== Ctsb – Cathepsin B in Mesocricetus auratus ==

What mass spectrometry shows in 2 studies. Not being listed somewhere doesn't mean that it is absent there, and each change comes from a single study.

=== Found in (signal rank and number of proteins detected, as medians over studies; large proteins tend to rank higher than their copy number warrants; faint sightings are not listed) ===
BHK-21 cells; rank 340 of 7000 (1 study)
inferior colliculus; rank 1200 of 5000 (1 study)

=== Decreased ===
4 °C cold exposure vs 37 °C [hamster BHK-21 fibroblast cells]: 1.7× (n=4)